CRYAB Alpha-crystallin B chain, Macaca mulatta

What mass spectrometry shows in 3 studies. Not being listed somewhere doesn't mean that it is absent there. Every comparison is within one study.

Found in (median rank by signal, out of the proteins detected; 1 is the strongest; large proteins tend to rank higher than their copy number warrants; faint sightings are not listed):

• dorsolateral prefrontal cortex: rank 23 of 1100 (1 study)
• primary visual cortex: rank 82 of 1200 (1 study)
• entorhinal cortex: rank 110 of 1300 (1 study)

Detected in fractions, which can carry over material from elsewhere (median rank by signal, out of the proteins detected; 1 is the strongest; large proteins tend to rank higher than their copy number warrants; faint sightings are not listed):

• lens nucleus, water-insoluble fraction: rank 2 of 270 (1 study)
• lens nucleus, water-soluble fraction: rank 5 of 180 (1 study)

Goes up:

• albumin-depleted amniotic fluid from pregnant rhesus macaques; gestation day 110 vs day 85: 2.1-fold (n=7)
• albumin-depleted amniotic fluid from pregnant rhesus macaques; gestation day 135 vs day 85: 2.4-fold (n=7)